# NDC1 (NDC1 transmembrane nucleoporin) in Chlorocebus sabaeus

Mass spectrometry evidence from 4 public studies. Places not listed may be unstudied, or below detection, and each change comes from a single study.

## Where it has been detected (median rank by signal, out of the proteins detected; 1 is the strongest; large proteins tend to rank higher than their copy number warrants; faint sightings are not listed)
Vero E6 cells: #2000 of 5100 (2 studies, 750 to 3300)
COS-7 cells: #3500 of 7900 (1 study)
Vero E6 cells (Chlorocebus sabaeus with Severe acute respiratory syndrome coronavirus 2): #2700 of 4400 (3 studies, 1400 to 3200)